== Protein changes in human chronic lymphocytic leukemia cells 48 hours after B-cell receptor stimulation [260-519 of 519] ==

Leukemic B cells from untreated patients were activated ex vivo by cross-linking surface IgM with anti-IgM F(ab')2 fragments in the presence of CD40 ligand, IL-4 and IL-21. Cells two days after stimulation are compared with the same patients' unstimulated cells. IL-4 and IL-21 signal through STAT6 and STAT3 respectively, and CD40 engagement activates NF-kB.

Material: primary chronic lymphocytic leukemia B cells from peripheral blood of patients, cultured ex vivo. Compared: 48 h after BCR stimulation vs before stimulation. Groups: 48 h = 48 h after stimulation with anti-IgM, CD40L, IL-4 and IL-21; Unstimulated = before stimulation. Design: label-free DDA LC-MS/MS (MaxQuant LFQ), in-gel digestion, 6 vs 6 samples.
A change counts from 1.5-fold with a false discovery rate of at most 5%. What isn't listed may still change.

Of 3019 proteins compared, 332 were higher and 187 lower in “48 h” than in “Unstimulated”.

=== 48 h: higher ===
gene,name,fold_change
RPS13,Small ribosomal subunit protein uS15,2.2x
EEF1A1/EEF1A1P5,Elongation factor 1-alpha 1,2.2x
RPS4X,"Small ribosomal subunit protein eS4, X isoform",2.2x
NAMPT,Nicotinamide phosphoribosyltransferase,2.2x
HDLBP,Vigilin,2.2x
YTHDF2,YTH domain-containing family protein 2,2.2x
EIF4G1,Eukaryotic translation initiation factor 4 gamma 1,2.2x
RPS11,Small ribosomal subunit protein uS17,2.2x
TARS1,"Threonine--tRNA ligase 1, cytoplasmic",2.2x
EED,Polycomb protein EED,2.2x
CARS1,"Cysteine--tRNA ligase, cytoplasmic",2.2x
HLA-DQA1,"HLA class II histocompatibility antigen, DQ alpha 1 chain",2.1x
HSP90AB1,Heat shock protein HSP 90-beta,2.1x
NOL11,Nucleolar protein 11,2.1x
RBPJ,Recombining binding protein suppressor of hairless,2.1x
CTPS1,CTP synthase 1,2.1x
PNO1,RNA-binding protein PNO1,2.1x
XPOT,Exportin-T,2.1x
TMX2,Thioredoxin-related transmembrane protein 2,2.1x
RPS3A,Small ribosomal subunit protein eS1,2.1x
GRPEL1,"GrpE protein homolog 1, mitochondrial",2.1x
TBC1D13,TBC1 domain family member 13,2.1x
FCHSD2,F-BAR and double SH3 domains protein 2,2.1x
UBAP2L,Ubiquitin-associated protein 2-like,2.1x
RPL31,Large ribosomal subunit protein eL31,2.1x
HSP90B1,Endoplasmin,2.1x
PARP9,Protein mono-ADP-ribosyltransferase PARP9,2.1x
CAPRIN1,Caprin-1,2.1x
NUDC,Nuclear migration protein nudC,2.1x
CSDE1,Cold shock domain-containing protein E1,2.1x
AP5Z1,AP-5 complex subunit zeta-1,2x
EIF4A1,Eukaryotic initiation factor 4A-I,2x
DHX30,ATP-dependent RNA helicase DHX30,2x
MCM6,DNA replication licensing factor MCM6,2x
BOP1,Ribosome biogenesis protein BOP1,2x
RPS18,Small ribosomal subunit protein uS13,2x
UTP14A,U3 small nucleolar RNA-associated protein 14 homolog A,2x
CCDC50,Coiled-coil domain-containing protein 50,2x
MAP2K1,Dual specificity mitogen-activated protein kinase kinase 1,2x
SNX8,Sorting nexin-8,2x
ALDH18A1,Delta-1-pyrroline-5-carboxylate synthase,2x
NOL6,Nucleolar protein 6,2x
RCL1,RNA 3'-terminal phosphate cyclase-like protein,2x
SRM,Spermidine synthase,1.9x
DNAJC7,DnaJ homolog subfamily C member 7,1.9x
EIF4H,Eukaryotic translation initiation factor 4H,1.9x
NACA,Nascent polypeptide-associated complex subunit alpha,1.9x
AHSA1,Activator of 90 kDa heat shock protein ATPase homolog 1,1.9x
BSG,Basigin,1.9x
PDCD5,Programmed cell death protein 5,1.9x
IDE,Insulin-degrading enzyme,1.9x
CHMP4A,Charged multivesicular body protein 4a,1.9x
PRMT1,Protein arginine N-methyltransferase 1,1.9x
IMPDH2,Inosine-5'-monophosphate dehydrogenase 2,1.9x
GSTP1,Glutathione S-transferase P,1.9x
MARS1,"Methionine--tRNA ligase, cytoplasmic",1.9x
NAP1L1,Nucleosome assembly protein 1-like 1,1.9x
HGH1,Protein HGH1 homolog,1.9x
PCNA,Proliferating cell nuclear antigen,1.8x
REL,Proto-oncogene c-Rel,1.8x
DNAJA1,DnaJ homolog subfamily A member 1,1.8x
PSME3,Proteasome activator complex subunit 3,1.8x
MRPL12,Large ribosomal subunit protein bL12m,1.8x
CUL1,Cullin-1,1.8x
STRAP,Serine-threonine kinase receptor-associated protein,1.8x
RAB35,Ras-related protein Rab-35,1.8x
NTMT1,N-terminal Xaa-Pro-Lys N-methyltransferase 1,1.8x
HSPH1,Heat shock protein 105 kDa,1.8x
PPP1R9B,Neurabin-2,1.8x
G3BP2,Ras GTPase-activating protein-binding protein 2,1.8x
POLDIP2,Polymerase delta-interacting protein 2,1.8x
EIF4B,Eukaryotic translation initiation factor 4B,1.8x
PSMB6,Proteasome subunit beta type-6,1.8x
MVP,Major vault protein,1.8x
SCYL2,SCY1-like protein 2,1.8x
RPLP2,Large ribosomal subunit protein P2,1.8x
PPP6R3,Serine/threonine-protein phosphatase 6 regulatory subunit 3,1.8x
GEMIN5,Gem-associated protein 5,1.8x
OAT,"Ornithine aminotransferase, mitochondrial",1.8x
CCR7,C-C chemokine receptor type 7,1.8x
UBXN4,UBX domain-containing protein 4,1.8x
KPNA6,Importin subunit alpha-7,1.8x
UPF1,Regulator of nonsense transcripts 1,1.8x
RPS23,Small ribosomal subunit protein uS12,1.8x
RRP9,U3 small nucleolar RNA-interacting protein 2,1.8x
RPS16,Small ribosomal subunit protein uS9,1.8x
PAICS,Bifunctional phosphoribosylaminoimidazole carboxylase/phosphoribosylaminoimidazole succinocarboxamide synthetase,1.7x
NFKB1,Nuclear factor NF-kappa-B p105 subunit,1.7x
SBDS,Ribosome maturation protein SBDS,1.7x
TAPBP,Tapasin,1.7x
MRTO4,mRNA turnover protein 4 homolog,1.7x
ELAC2,Zinc phosphodiesterase ELAC protein 2,1.7x
TRMT112,Multifunctional methyltransferase subunit TRM112-like protein,1.7x
SRPRB,Signal recognition particle receptor subunit beta,1.7x
RPS17,Small ribosomal subunit protein eS17,1.7x
EIF2B4,Translation initiation factor eIF2B subunit delta,1.7x
OGT,UDP-N-acetylglucosamine--peptide N-acetylglucosaminyltransferase 110 kDa subunit,1.7x
ELOC,Elongin-C,1.7x
SEC24A,Protein transport protein Sec24A,1.7x
EMG1,Ribosomal RNA small subunit methyltransferase NEP1,1.7x
CCDC9,Coiled-coil domain-containing protein 9,1.7x
FKBP4,Peptidyl-prolyl cis-trans isomerase FKBP4,1.7x
EIF5A/EIF5AL1/EIF5A2,Eukaryotic translation initiation factor 5A-1,1.7x
RPAP3,RNA polymerase II-associated protein 3,1.7x
UTP15,U3 small nucleolar RNA-associated protein 15 homolog,1.7x
MZB1,Marginal zone B- and B1-cell-specific protein,1.7x
LARS1,"Leucine--tRNA ligase, cytoplasmic",1.7x
RBM3,RNA-binding protein 3,1.7x
RPL23,Large ribosomal subunit protein uL14,1.7x
PPA1,Inorganic pyrophosphatase,1.7x
RANGAP1,Ran GTPase-activating protein 1,1.7x
HSPA5,Endoplasmic reticulum chaperone BiP,1.7x
PFDN2,Prefoldin subunit 2,1.7x
ASCC2,Activating signal cointegrator 1 complex subunit 2,1.7x
MANF,Mesencephalic astrocyte-derived neurotrophic factor,1.7x
RABGGTA,Geranylgeranyl transferase type-2 subunit alpha,1.7x
RBM10,RNA-binding protein 10,1.7x
PPID,Peptidyl-prolyl cis-trans isomerase D,1.7x
RAB8B,Ras-related protein Rab-8B,1.7x
RPL22,Large ribosomal subunit protein eL22,1.6x
RAB21,Ras-related protein Rab-21,1.6x
UBXN1,UBX domain-containing protein 1,1.6x
MAT2B,Methionine adenosyltransferase 2 subunit beta,1.6x
MYL12B/MYL9,Myosin regulatory light chain 12B,1.6x
TBL3,Transducin beta-like protein 3,1.6x
EXOSC4,Exosome complex component RRP41,1.6x
ACSL1,Long-chain-fatty-acid--CoA ligase 1,1.6x
CCDC124,Coiled-coil domain-containing protein 124,1.6x
USP10,Ubiquitin carboxyl-terminal hydrolase 10,1.6x
TMOD3,Tropomodulin-3,1.6x
EPRS1,Bifunctional glutamate/proline--tRNA ligase,1.6x
SEC23B,Protein transport protein Sec23B,1.6x
GRK2,Beta-adrenergic receptor kinase 1,1.6x
KLC1,Kinesin light chain 1,1.6x
SLIRP,"SRA stem-loop-interacting RNA-binding protein, mitochondrial",1.6x
ABCF1,ATP-binding cassette sub-family F member 1,1.6x
PICALM,Phosphatidylinositol-binding clathrin assembly protein,1.6x
IKZF1,DNA-binding protein Ikaros,1.6x
EEF2,Elongation factor 2,1.6x
GCA,Grancalcin,1.6x
NIP7,60S ribosome subunit biogenesis protein NIP7 homolog,1.6x
NME2,Nucleoside diphosphate kinase B,1.6x
LCP1,Plastin-2,1.6x
H3-3A,Histone H3.3,1.6x
GRWD1,Glutamate-rich WD repeat-containing protein 1,1.6x
EIF3J,Eukaryotic translation initiation factor 3 subunit J,1.6x
DDX3X,ATP-dependent RNA helicase DDX3X,1.6x
CD19,B-lymphocyte antigen CD19,1.6x
NOP58,Nucleolar protein 58,1.6x
CACYBP,Calcyclin-binding protein,1.6x
NAA50,N-alpha-acetyltransferase 50,1.6x
STX12,Syntaxin-12,1.6x
NRAS,GTPase NRas,1.6x
TSG101,Tumor susceptibility gene 101 protein,1.6x
PDCD11,Protein RRP5 homolog,1.6x
HSPBP1,Hsp70-binding protein 1,1.6x
RPS15A,Small ribosomal subunit protein uS8,1.6x
ETF1,Eukaryotic peptide chain release factor subunit 1,1.6x
SARS1,"Serine--tRNA ligase, cytoplasmic",1.6x
ECPAS,Proteasome adapter and scaffold protein ECM29,1.6x
SF1,Splicing factor 1,1.6x
GFM1,"Elongation factor G, mitochondrial",1.6x
TOM1,Target of Myb1 membrane trafficking protein,1.6x
ANXA7,Annexin A7,1.6x
EIF2A,Eukaryotic translation initiation factor 2A,1.6x
HLA-DPB1,"HLA class II histocompatibility antigen, DP beta 1 chain",1.5x
HSPA14,Heat shock 70 kDa protein 14,1.5x
PNPO,Pyridoxine-5'-phosphate oxidase,1.5x
TTC1,Tetratricopeptide repeat protein 1,1.5x
LRRFIP1,Leucine-rich repeat flightless-interacting protein 1,1.5x
AASDHPPT,L-aminoadipate-semialdehyde dehydrogenase-phosphopantetheinyl transferase,1.5x
HLA-DPA1,"HLA class II histocompatibility antigen, DP alpha 1 chain",1.5x
SCP2,Sterol carrier protein 2,1.5x
NARS1,"Asparagine--tRNA ligase, cytoplasmic",1.5x
HLA-DRA,"HLA class II histocompatibility antigen, DR alpha chain",1.5x
EPS15,Epidermal growth factor receptor substrate 15,1.5x
EIF2S2,Eukaryotic translation initiation factor 2 subunit 2,1.5x
UBE2Z,Ubiquitin-conjugating enzyme E2 Z,1.5x
SMAP2,Stromal membrane-associated protein 2,1.5x
FDPS,Farnesyl pyrophosphate synthase,1.5x
H4C1,Histone H4,1.5x
ELOB,Elongin-B,1.5x
RAB11FIP1,Rab11 family-interacting protein 1,1.5x
EIF6,Eukaryotic translation initiation factor 6,1.5x
FKBP2,Peptidyl-prolyl cis-trans isomerase FKBP2,1.5x
ACADVL,"Very long-chain specific acyl-CoA dehydrogenase, mitochondrial",1.5x
EIF5B,Eukaryotic translation initiation factor 5B,1.5x
MALT1,Mucosa-associated lymphoid tissue lymphoma translocation protein 1,1.5x
EDC3,Enhancer of mRNA-decapping protein 3,1.5x
ARHGEF2,Rho guanine nucleotide exchange factor 2,1.5x

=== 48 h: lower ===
gene,protein_name,fold_change
ATP13A1,Endoplasmic reticulum transmembrane helix translocase,1.7x
PTPN6,Tyrosine-protein phosphatase non-receptor type 6,1.7x
HBA1,Hemoglobin subunit alpha,1.7x
HACD3,Very-long-chain (3R)-3-hydroxyacyl-CoA dehydratase 3,1.7x
MAPK3,Mitogen-activated protein kinase 3,1.7x
ARHGEF6,Rho guanine nucleotide exchange factor 6,1.7x
CARD11,Caspase recruitment domain-containing protein 11,1.7x
CPPED1,Serine/threonine-protein phosphatase CPPED1,1.7x
CDK14,Cyclin-dependent kinase 14,1.7x
CASP1,Caspase-1,1.7x
MX2,Interferon-induced GTP-binding protein Mx2,1.7x
ACSF2,"Medium-chain acyl-CoA ligase ACSF2, mitochondrial",1.7x
SDCBP,Syntenin-1,1.7x
DOCK2,Dedicator of cytokinesis protein 2,1.7x
NUP210,Nuclear pore membrane glycoprotein 210,1.7x
STRN,Striatin,1.6x
PTPN12,Tyrosine-protein phosphatase non-receptor type 12,1.6x
GNA13,Guanine nucleotide-binding protein subunit alpha-13,1.6x
ACSS1,"Acetyl-coenzyme A synthetase 2-like, mitochondrial",1.6x
ABR,Active breakpoint cluster region-related protein,1.6x
TPP1,Tripeptidyl-peptidase 1,1.6x
ARHGEF18,Rho guanine nucleotide exchange factor 18,1.6x
ALDH3A2,Aldehyde dehydrogenase family 3 member A2,1.6x
UBTF,Nucleolar transcription factor 1,1.6x
SLC25A3,Solute carrier family 25 member 3,1.6x
GSTO1,Glutathione S-transferase omega-1,1.6x
MPG,DNA-3-methyladenine glycosylase,1.6x
SYPL1,Synaptophysin-like protein 1,1.6x
OARD1,ADP-ribose glycohydrolase OARD1,1.6x
PAPOLA,Poly(A) polymerase alpha,1.6x
PPOX,Protoporphyrinogen oxidase,1.6x
PDP1,"[Pyruvate dehydrogenase [acetyl-transferring]]-phosphatase 1, mitochondrial",1.6x
GCLC,Glutamate--cysteine ligase catalytic subunit,1.6x
SMPD4,Sphingomyelin phosphodiesterase 4,1.6x
BCKDHB,"2-oxoisovalerate dehydrogenase subunit beta, mitochondrial",1.6x
AP2A2,AP-2 complex subunit alpha-2,1.6x
MAPRE2,Microtubule-associated protein RP/EB family member 2,1.6x
SNRNP200,U5 small nuclear ribonucleoprotein 200 kDa helicase,1.6x
BCAT2,"Branched-chain-amino-acid aminotransferase, mitochondrial",1.6x
SRP9,Signal recognition particle 9 kDa protein,1.6x
RPRD2,Regulation of nuclear pre-mRNA domain-containing protein 2,1.6x
ARHGAP30,Rho GTPase-activating protein 30,1.6x
VAT1,Synaptic vesicle membrane protein VAT-1 homolog,1.6x
WASHC4,WASH complex subunit 4,1.6x
XPO7,Exportin-7,1.6x
TNFAIP8,Tumor necrosis factor alpha-induced protein 8,1.6x
SBF1,Myotubularin-related protein 5,1.6x
MYO1E,Unconventional myosin-Ie,1.6x
PRKCB,Protein kinase C beta type,1.6x
FTH1,Ferritin heavy chain,1.6x
DGKA,Diacylglycerol kinase alpha,1.5x
LHPP,Phospholysine phosphohistidine inorganic pyrophosphate phosphatase,1.5x
HMOX1,Heme oxygenase 1,1.5x
FUNDC2,FUN14 domain-containing protein 2,1.5x
CYFIP2,Cytoplasmic FMR1-interacting protein 2,1.5x
DGLUCY,"D-glutamate cyclase, mitochondrial",1.5x
SLFN5,Schlafen family member 5,1.5x
GYS1,"Glycogen [starch] synthase, muscle",1.5x
TMEM109,Voltage-gated monoatomic cation channel TMEM109,1.5x
PYCARD,Apoptosis-associated speck-like protein containing a CARD,1.5x
APOBEC3G,DNA dC->dU-editing enzyme APOBEC-3G,1.5x
SUPV3L1,"ATP-dependent RNA helicase SUPV3L1, mitochondrial",1.5x
EVL,Ena/VASP-like protein,1.5x
STX7,Syntaxin-7,1.5x
SOD1,Superoxide dismutase [Cu-Zn],1.5x
ARHGAP17,Rho GTPase-activating protein 17,1.5x
NUP205,Nuclear pore complex protein Nup205,1.5x
CORO1C,Coronin-1C,1.5x
BAX,Apoptosis regulator BAX,1.5x
ARHGDIB,Rho GDP-dissociation inhibitor 2,1.5x